## TNase-like domain-containing protein (C4B63_17g80), Trypanosoma cruzi

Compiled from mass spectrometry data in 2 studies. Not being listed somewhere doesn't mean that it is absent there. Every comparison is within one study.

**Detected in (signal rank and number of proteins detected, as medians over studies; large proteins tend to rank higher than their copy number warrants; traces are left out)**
• cultured cells	#1500 of 3200 (1 study)
• cultured cells (Trypanosoma cruzi with Rattus norvegicus)	#1600 of 3100 (1 study)

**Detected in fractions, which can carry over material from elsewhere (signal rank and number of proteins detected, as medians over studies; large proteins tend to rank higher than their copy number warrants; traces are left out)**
• cultured cells, soluble fraction	#170 of 2000 (1 study)

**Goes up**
• cell-derived trypomastigotes vs epimastigotes [Trypanosoma cruzi Sylvio X10 cell culture-derived trypomastigotes from infected H9-C2 cardiomyocyte cultures vs Trypanosoma cruzi Sylvio X10 epimastigotes from axenic culture]: 1.4x (n=4)